== orf19.12751 (Acyl-coenzyme A thioesterase 9, mitochondrial) in Candida albicans ==

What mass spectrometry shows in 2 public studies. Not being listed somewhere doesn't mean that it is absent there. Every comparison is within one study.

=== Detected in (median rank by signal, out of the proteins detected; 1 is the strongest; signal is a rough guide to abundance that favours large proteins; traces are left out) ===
  cultured cells | #380 of 3300 (1 study)
  bone marrow-derived macrophages (Mus musculus with Candida albicans) | #3200 of 9300 (1 study)

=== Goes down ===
  Spider medium vs YNB minimal medium [Candida albicans SC5314 cells]: 1.8× (n=4)